17-HDHA

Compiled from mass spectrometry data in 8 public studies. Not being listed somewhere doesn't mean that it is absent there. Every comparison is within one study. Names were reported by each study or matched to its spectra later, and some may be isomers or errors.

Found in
  blood plasma (Homo sapiens) — 3 studies
  blood serum (Mus musculus) — 3 studies
  blood (Homo sapiens) — 1 study
  C10 cells (Mus musculus) — 1 study
  liver (Mus musculus) — 1 study